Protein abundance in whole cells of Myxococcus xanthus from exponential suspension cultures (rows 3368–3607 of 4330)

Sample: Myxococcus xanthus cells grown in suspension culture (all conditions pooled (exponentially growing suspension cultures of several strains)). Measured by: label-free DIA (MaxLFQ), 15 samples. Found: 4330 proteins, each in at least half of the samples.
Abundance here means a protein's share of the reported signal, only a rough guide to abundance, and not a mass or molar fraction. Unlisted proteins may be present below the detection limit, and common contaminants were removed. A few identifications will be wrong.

3368. MXAN_4357 Pirin family protein | 17 ppm
3369. MXAN_3408 Conserved domain protein | 17 ppm
3370. MXAN_0354 Pilus biogenesis protein, TadE family | 17 ppm
3371. rlmH Ribosomal RNA large subunit methyltransferase H | 17 ppm
3372. MXAN_2333 Methyltransferase domain-containing protein | 17 ppm
3373. MXAN_1352 Putative lipoprotein | 17 ppm
3374. MXAN_6611 DUF58 domain-containing protein | 17 ppm
3375. mutT Mutator mutT protein | 17 ppm
3376. MXAN_3468 Zinc finger/thioredoxin putative domain-containing protein | 17 ppm
3377. MXAN_1518 Putative lipoprotein | 17 ppm
3378. MXAN_1597 ABC transporter, ATP-binding protein | 17 ppm
3379. MXAN_2468 PBS lyase HEAT-like repeat/cyclic nucleotide-binding domain protein | 17 ppm
3380. MXAN_2034 Enoyl-CoA hydratase/isomerase family protein | 17 ppm
3381. MXAN_4412 Protein arginine N-methyltransferase domain-containing protein | 17 ppm
3382. rsgA Putative ribosome biogenesis GTPase RsgA | 17 ppm
3383. MXAN_6603 FliB family protein | 17 ppm
3384. MXAN_2604 PilZ domain-containing protein | 17 ppm
3385. MXAN_4223 Putative histidinol-phosphate phosphatase | 17 ppm
3386. MXAN_5897 Phosphotransferase enzyme family protein | 17 ppm
3387. MXAN_4891 Hydrolase, NUDIX family | 17 ppm
3388. MXAN_6329 Uncharacterized protein | 17 ppm
3389. MXAN_6070 Phosphoglycerate mutase family protein | 17 ppm
3390. MXAN_0714 Protein-glutamate methylesterase domain protein | 17 ppm
3391. nla28 Sigma-54 dependent DNA-binding reponse regulator Nla28 | 17 ppm
3392. MXAN_0844 Uncharacterized protein | 17 ppm
3393. MXAN_3912 Mce family protein | 17 ppm
3394. MXAN_0115 Peptidase C39 domain-containing protein | 17 ppm
3395. MXAN_4192 4'-phosphopantetheinyl transferase family protein | 17 ppm
3396. MXAN_5126 Knr4/Smi1-like domain-containing protein | 17 ppm
3397. MXAN_1165 Uncharacterized protein | 17 ppm
3398. MXAN_4448 Uncharacterized protein | 17 ppm
3399. MXAN_2647 Beta-lactamase | 17 ppm
3400. MXAN_2601 Conserved domain protein | 16 ppm
3401. MXAN_2413 Uncharacterized protein | 16 ppm
3402. MXAN_0900 Putative membrane protein | 16 ppm
3403. MXAN_7114 ABC transporter, periplasmic substrate-binding protein | 16 ppm
3404. MXAN_3939 Enoyl-CoA hydratase/isomerase family protein | 16 ppm, seen in 10 of 15
3405. MXAN_5832 SnoaL-like domain-containing protein | 16 ppm
3406. MXAN_6570 Serine/threonine protein kinase | 16 ppm
3407. MXAN_0442 Putative lipoprotein | 16 ppm
3408. MXAN_4444 Histidine kinase | 16 ppm
3409. MXAN_5847 ABC transporter substrate-binding protein | 16 ppm
3410. MXAN_6931 Thioredoxin | 16 ppm
3411. moaA Cyclic pyranopterin monophosphate synthase | 16 ppm
3412. MXAN_7395 General secretion pathway protein, GspG family | 16 ppm
3413. MXAN_4033 Uncharacterized protein | 16 ppm
3414. MXAN_5845 Periplasmic heavy metal sensor | 16 ppm
3415. MXAN_1003 Tat (Twin-arginine translocation) pathway signal sequence domain protein | 16 ppm
3416. MXAN_6338 Sui1 family protein | 16 ppm
3417. MXAN_5812 Leucine rich repeat variant | 16 ppm
3418. MXAN_3348 CobQ/CobB/MinD/ParA nucleotide binding domain protein | 16 ppm
3419. MXAN_5369 Methyltransferase family protein | 16 ppm
3420. mnmA tRNA-specific 2-thiouridylase MnmA | 16 ppm
3421. MXAN_3937 Luciferase-like monooxygenase family protein | 16 ppm, seen in 10 of 15
3422. MXAN_0183 Lipoprotein | 16 ppm, seen in 14 of 15
3423. MXAN_5712 ABC transporter, ATP-binding protein | 16 ppm
3424. taF Polyketide TA biosynthesis protein TaF | 16 ppm
3425. MXAN_7207 Rieske domain-containing protein | 16 ppm
3426. MXAN_4018 Tetratricopeptide repeat protein | 16 ppm, seen in 14 of 15
3427. MXAN_2424 EAL domain protein | 16 ppm
3428. MXAN_3812 Histidine kinase | 16 ppm
3429. MXAN_5624 Uncharacterized protein | 16 ppm
3430. trmL tRNA (cytidine(34)-2'-O)-methyltransferase | 16 ppm
3431. MXAN_5565 Acyltransferase family protein | 16 ppm
3432. MXAN_5055 Methyltransferase type 11 domain-containing protein | 16 ppm
3433. MXAN_3485 Putative 4'-phosphopantetheinyl transferase | 16 ppm
3434. MXAN_3287 CAAX amino terminal protease family protein | 16 ppm
3435. MXAN_3781 DedA family protein | 16 ppm, seen in 12 of 15
3436. MXAN_3836 General secretory system II protein E, N-terminal domain protein | 16 ppm
3437. pssA CDP-diacylglycerol--serine O-phosphatidyltransferase | 16 ppm
3438. MXAN_3643 Non-ribosomal peptide synthase MxcG | 16 ppm
3439. MXAN_0197 Histidine kinase | 16 ppm, seen in 14 of 15
3440. MXAN_5106 Peptidase, M20A family | 16 ppm
3441. MXAN_5521 Uncharacterized protein | 16 ppm
3442. MXAN_7136 Uncharacterized protein | 16 ppm
3443. MXAN_2354 Metallo-beta-lactamase family protein | 16 ppm
3444. MXAN_7471 Sulfatase-modifying factor 1 | 16 ppm, seen in 11 of 15
3445. MXAN_2678 Peptidase M10 metallopeptidase domain-containing protein | 16 ppm
3446. MXAN_3457 Uncharacterized protein | 16 ppm
3447. MXAN_1625 Knr4/Smi1-like domain-containing protein | 16 ppm
3448. MXAN_6756 Thiaminase-2/PQQC domain-containing protein | 16 ppm
3449. MXAN_1027 Glycosyl transferase, group 1 family protein | 16 ppm
3450. MXAN_1674 NAD dependent epimerase/dehydratase family protein | 16 ppm
3451. MXAN_5422 Ankyrin repeat protein | 16 ppm
3452. MXAN_0857 Putative lipoprotein | 16 ppm
3453. MXAN_4241 Uncharacterized protein | 15 ppm
3454. MXAN_3689 Lipoprotein | 15 ppm
3455. MXAN_4617 Glycosyl transferase, group 2 family protein | 15 ppm
3456. MXAN_3707 Ribosomal RNA small subunit methyltransferase J | 15 ppm
3457. MXAN_2542 Putative multidrug resistance protein | 15 ppm
3458. MXAN_4101 Uncharacterized protein | 15 ppm
3459. MXAN_7147 Efflux transporter, RND family, MFP subunit | 15 ppm
3460. MXAN_2613 Ser/Thr protein phosphatase family protein | 15 ppm
3461. MXAN_0882 Serine/threonine protein kinase | 15 ppm
3462. MXAN_3190 Methyltransferase domain-containing protein | 15 ppm
3463. MXAN_3862 Na+/H+ ion antiporter | 15 ppm
3464. MXAN_3729 PQQ enzyme repeat domain protein | 15 ppm
3465. MXAN_7052 Uncharacterized protein | 15 ppm
3466. MXAN_7071 Uncharacterized protein | 15 ppm
3467. MXAN_1145 DnaJ domain/tetratricopeptide repeat domain protein | 15 ppm
3468. MXAN_6101 Putative helicase, ATP-dependent | 15 ppm
3469. MXAN_0519 Putative restriction endonuclease domain-containing protein | 15 ppm
3470. MXAN_6502 SGNH hydrolase-type esterase domain-containing protein | 15 ppm
3471. MXAN_2846 ATPase, AAA family | 15 ppm
3472. MXAN_1622 PCI domain-containing protein | 15 ppm
3473. MXAN_2112 Uncharacterized protein | 15 ppm
3474. MXAN_6222 Oxidoreductase, short-chain dehydrogenase/reductase family | 15 ppm
3475. MXAN_6898 OmpA domain protein | 15 ppm
3476. MXAN_6022 DUF2378 family protein | 15 ppm, seen in 10 of 15
3477. MXAN_0496 Glyoxalase family protein | 15 ppm
3478. MXAN_1166 Histidine kinase | 15 ppm
3479. MXAN_1189 Sigma-54 dependent DNA-binding response regulator | 15 ppm
3480. MXAN_1452 Radical SAM domain protein | 15 ppm
3481. MXAN_4029 FHA domain/GGDEF domain protein | 15 ppm
3482. radA DNA repair protein radA | 15 ppm
3483. MXAN_0661 Peptidase, S54 (Rhomboid) family | 15 ppm
3484. MXAN_6703 Gliding motility protein | 15 ppm
3485. MXAN_4739 PatA-like N-terminal domain-containing protein | 15 ppm
3486. MXAN_2218 Oxidoreductase, 2OG-Fe(II) oxygenase family | 15 ppm
3487. MXAN_0931 Sensory box histidine kinase/response regulator | 15 ppm
3488. MXAN_0288 von Willebrand factor type A domain protein | 15 ppm
3489. MXAN_5418 Hydrolase, NUDIX family | 15 ppm
3490. k9ap1 Pkn9 associate protein 1 | 15 ppm
3491. MXAN_6010 Putative DNA-binding regulatory protein | 15 ppm
3492. MXAN_2921 Putative mannosyltransferase | 15 ppm
3493. mraY Phospho-N-acetylmuramoyl-pentapeptide-transferase | 15 ppm
3494. MXAN_2346 Uncharacterized protein | 15 ppm
3495. MXAN_7164 Universal stress family protein | 15 ppm
3496. MXAN_5908 Histone deacetylase family protein | 15 ppm
3497. MXAN_1776 Uncharacterized protein | 15 ppm, seen in 14 of 15
3498. MXAN_0432 Metallo-beta-lactamase family protein | 15 ppm
3499. argR Arginine repressor | 15 ppm
3500. MXAN_4411 JmjC domain protein | 15 ppm, seen in 14 of 15
3501. MXAN_0933 Serine/threonine kinase family protein | 15 ppm
3502. MXAN_4111 Pirin family protein | 15 ppm
3503. MXAN_1037 Glycosyl transferase, group 2 family protein | 15 ppm
3504. MXAN_1313 Phage metallopeptidase domain-containing protein | 15 ppm
3505. MXAN_2616 PD-(D/E)XK endonuclease-like domain-containing protein | 15 ppm
3506. MXAN_1546 Uncharacterized protein | 15 ppm
3507. nagB Glucosamine-6-phosphate deaminase | 15 ppm
3508. MXAN_3987 NAD-dependent epimerase/dehydratase family protein | 15 ppm
3509. MXAN_2402 Prolyl 4-hydroxylase alpha subunit Fe(2+) 2OG dioxygenase domain-containing protein | 15 ppm
3510. MXAN_3115 Stage II sporulation protein M | 15 ppm
3511. MXAN_0265 Serine/threonine protein kinase | 15 ppm, seen in 14 of 15
3512. MXAN_0943 Transcriptional regulator, MarR family | 15 ppm
3513. MXAN_6997 TonB domain protein | 15 ppm
3514. MXAN_2761 Conserved domain protein | 15 ppm
3515. MXAN_6132 Lipoprotein | 15 ppm
3516. MXAN_1057 Bacterial lipid A biosynthesis acyltransferase | 15 ppm
3517. MXAN_0893 Thioredoxin domain-containing protein | 15 ppm
3518. MXAN_4309 RNA polymerase sigma-70 factor, ECF subfamily | 15 ppm, seen in 14 of 15
3519. MXAN_3667 Outer membrane protein beta-barrel domain-containing protein | 14 ppm
3520. MXAN_7144 ABC transporter, ATP-binding protein | 14 ppm
3521. MXAN_2380 Uncharacterized protein | 14 ppm
3522. MXAN_1152 Rrf2 family protein | 14 ppm
3523. MXAN_0366 Endonuclease/exonuclease/phosphatase family protein | 14 ppm
3524. MXAN_5951 D-ala D-ala ligase domain protein | 14 ppm
3525. MXAN_5583 ABC transporter, permease protein | 14 ppm
3526. MXAN_6236 Putative polysaccharide-degrading enzyme | 14 ppm
3527. MXAN_2176 Serine/threonine protein kinase | 14 ppm
3528. MXAN_5377 Putative sugar ABC transporter, ATP-binding protein | 14 ppm
3529. MXAN_2676 DUF5666 domain-containing protein | 14 ppm
3530. MXAN_0847 Immunity MXAN-0049 protein domain-containing protein | 14 ppm
3531. MXAN_3806 Uncharacterized protein | 14 ppm
3532. hisF Imidazole glycerol phosphate synthase subunit HisF | 14 ppm
3533. MXAN_4604 JmjC domain-containing protein | 14 ppm
3534. MXAN_0721 Heme ABC transporter, ATP-binding protein | 14 ppm
3535. MXAN_4552 Uncharacterized protein | 14 ppm
3536. MXAN_3264 DUF4350 domain-containing protein | 14 ppm
3537. MXAN_4580 Sigma-54 dependent DNA-binding response regulator | 14 ppm
3538. MXAN_0137 Uncharacterized protein | 14 ppm
3539. MXAN_0447 Putative lipoprotein | 14 ppm
3540. MXAN_5503 Amino acid ABC transporter, permease protein/periplasmic amino acid-binding protein, His/Glu/Gln/Arg/opine family | 14 ppm
3541. MXAN_1907 Novel STAND NTPase 3 domain-containing protein | 14 ppm
3542. MXAN_4662 RNA polymerase sigma-70 factor, ECF subfamily | 14 ppm
3543. MXAN_2869 Transcriptional regulator, TetR family | 14 ppm
3544. MXAN_1127 diacylglycerol O-acyltransferase | 14 ppm
3545. MXAN_2764 Alpha/beta hydrolase | 14 ppm
3546. MXAN_1332 Cytochrome c domain-containing protein | 14 ppm
3547. MXAN_4417 Acetyltransferase, GNAT family | 14 ppm
3548. MXAN_1792 Uncharacterized protein | 14 ppm, seen in 14 of 15
3549. MXAN_4154 Conserved domain protein | 14 ppm
3550. MXAN_6795 Bestrophin | 14 ppm
3551. MXAN_3975 WbqC-like protein | 14 ppm
3552. MXAN_1268 AgmX/PglI C-terminal domain-containing protein | 14 ppm
3553. MXAN_5517 Putative serine/threonine protein kinase | 14 ppm, seen in 11 of 15
3554. aat Leucyl/phenylalanyl-tRNA--protein transferase | 14 ppm
3555. MXAN_1179 Lipase | 14 ppm
3556. MXAN_0945 Tetratricopeptide repeat protein | 14 ppm
3557. MXAN_3964 Serine protease | 14 ppm
3558. MXAN_4838 Amidase family protein | 14 ppm
3559. MXAN_2763 Sensor histidine kinase/response regulator | 14 ppm
3560. MXAN_4803 Type IV / VI secretion system DotU domain-containing protein | 14 ppm
3561. MXAN_0547 Uncharacterized protein | 14 ppm
3562. MXAN_2139 CENP-V/GFA domain-containing protein | 14 ppm
3563. MXAN_7410 Myxococcus xanthus double-CXXCG motif paralogous family | 14 ppm
3564. MXAN_6904 Conserved domain protein | 14 ppm
3565. MXAN_0188 4-hydroxy-3-methylbut-2-enyl diphosphate reductase | 14 ppm
3566. MXAN_2984 DHH family/DHHA1 domain protein | 14 ppm
3567. MXAN_2386 Putative sensory box histidine kinase/response regulator | 14 ppm
3568. MXAN_5450 Putative lipoprotein | 14 ppm
3569. MXAN_3634 Non-ribosomal peptide synthase | 14 ppm
3570. hflC Protein HflC | 14 ppm
3571. fucA L-fuculose phosphate aldolase | 14 ppm
3572. MXAN_1650 Peptidase, S1A (Chymotrypsin) subfamily | 14 ppm
3573. MXAN_4511 RibD domain protein | 14 ppm
3574. MXAN_3343 Histidine kinase | 14 ppm
3575. MXAN_2369 Putative 3'(2'),5'-bisphosphate nucleotidase | 14 ppm
3576. MXAN_0168 Histidine kinase | 14 ppm
3577. nla24 Sigma-54 dependent DNA-binding response regulator Nla24 | 14 ppm
3578. mviN Putative lipid II flippase MurJ | 14 ppm
3579. MXAN_1607 Non-ribosomal peptide synthetase | 14 ppm
3580. MXAN_1232 DUF2381 family protein | 14 ppm
3581. bglA Beta-glucosidase A | 14 ppm
3582. MXAN_6882 Transcription elongation factor, GreA/GreB family | 14 ppm
3583. lpxK Tetraacyldisaccharide 4'-kinase | 14 ppm
3584. proB Glutamate 5-kinase | 14 ppm
3585. MXAN_1198 Putative restriction endonuclease domain-containing protein | 14 ppm
3586. MXAN_1589 Putative para-aminobenzoate synthase, glutamine amidotransferase component | 14 ppm
3587. MXAN_2258 SNF2/helicase domain protein | 14 ppm
3588. mgtE Magnesium transporter MgtE | 14 ppm
3589. MXAN_2651 Polyphosphate kinase-2-related domain-containing protein | 14 ppm
3590. MXAN_0243 Uncharacterized protein | 13 ppm
3591. MXAN_5764 Translocation and assembly module TamB C-terminal domain-containing protein | 13 ppm
3592. MXAN_5959 DUF3419 family protein | 13 ppm
3593. MXAN_3209 Putative membrane protein | 13 ppm, seen in 10 of 15
3594. MXAN_4311 Uncharacterized protein | 13 ppm, seen in 10 of 15
3595. MXAN_4443 FecR protein domain-containing protein | 13 ppm
3596. plsY Glycerol-3-phosphate acyltransferase | 13 ppm
3597. truA tRNA pseudouridine synthase A | 13 ppm
3598. MXAN_0638 SH3b domain-containing protein | 13 ppm
3599. MXAN_0794 DUF1615 domain-containing protein | 13 ppm
3600. MXAN_2507 Type II secretion operon protein | 13 ppm
3601. MXAN_6040 Bacterial surface antigen (D15) domain-containing protein | 13 ppm
3602. MXAN_2156 Putative serine/threonine protein kinase | 13 ppm
3603. MXAN_0833 PilZ domain-containing protein | 13 ppm
3604. MXAN_4156 Conserved domain protein | 13 ppm
3605. pkn11 Serine/threonine kinase PKN11 | 13 ppm
3606. MXAN_7229 Lipoprotein | 13 ppm
3607. MXAN_4821 Sulfate ABC transporter, periplasmic sulfate-binding protein | 13 ppm